## Wrap53 (Telomerase Cajal body protein 1) in Mus musculus

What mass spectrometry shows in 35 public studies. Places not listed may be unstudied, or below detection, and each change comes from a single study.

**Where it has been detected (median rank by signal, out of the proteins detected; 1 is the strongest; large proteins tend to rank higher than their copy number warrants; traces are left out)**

• spleen T cells; rank 2100 of 3300 (1 study)
• naive CD4+ T cells; rank 2900 of 4200 (2 studies, 2600 to 3100)
• retinal progenitor cells; rank 3300 of 4700 (1 study)
• Hepa 1-6 cells; rank 4300 of 7800 (1 study)
• hepatoma cells; rank 4600 of 8600 (1 study)
• CD8+ T cells; rank 4100 of 6900 (4 studies, 3400 to 4300)
• neural progenitor cells; rank 4100 of 6300 (1 study)
• IMG microglial cells; rank 4600 of 7700 (2 studies, 3600 to 5600)
• embryonic stem cells; rank 4500 of 7200 (7 studies, 3000 to 5000)
• ML-1 cells; rank 4700 of 7100 (1 study)
• spleen; rank 5300 of 8700 (2 studies, 5100 to 5500)
• ovary; rank 5000 of 7900 (1 study)
• MIN6 cells; rank 5500 of 8300 (1 study)
• embryonic fibroblasts; rank 6100 of 8800 (3 studies, 5300 to 6300)

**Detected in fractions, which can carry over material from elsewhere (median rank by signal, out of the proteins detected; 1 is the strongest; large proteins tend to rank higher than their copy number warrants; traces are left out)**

• bone marrow, membranes; rank 1400 of 8900 (1 study)

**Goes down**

• B cells purified from lymph nodes of adult C57BL/6 mice; anti-CD40 (40 h) vs naive: 1.7x (n=3)
• B cells purified from lymph nodes of adult C57BL/6 mice; anti-CD40 + IL-4 (40 h) vs naive: 1.8x (n=3)
• B cells purified from lymph nodes of adult C57BL/6 mice; anti-IgM (40 h) vs naive: 2.3x (n=3)
• B cells purified from lymph nodes of adult C57BL/6 mice; anti-IgM + anti-CD40 (40 h) vs naive: 2x (n=3); this study has 2 more such comparisons
• mouse EPP2 pancreatic cancer cells with doxycycline-induced Cas9; 50 nM rapamycin (40 h) vs DMSO in Elp3 knockout cells: 1.9x (n=5)
• immortalized bone-marrow-derived macrophages from mice; Pam3CSK4 priming then transfected Kdo2-lipid A vs untreated: quantified only in Untreated (n=3)
• immortalized bone-marrow-derived macrophages from mice; Pam3CSK4 priming then transfected lipid IVa vs untreated: quantified only in Untreated (n=3)
• sorted male germ cells from mouse testis; zygotene vs leptotene spermatocytes: 1.5x (n=3)
• subcutaneous white adipose tissue of male C57BL/6J mice; cold (5 °C) vs thermoneutral (30 °C), 3 weeks: quantified only in sWAT thermoneutral (n=5)

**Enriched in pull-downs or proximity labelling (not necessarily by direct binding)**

• biotin-phenol proximity-labeled streptavidin pull-downs from AAV-infected primary mouse cortical neurons; APEX2-CDK3 proximity labeling vs control AAV: quantified only in APEX2-CDK3 (n=3)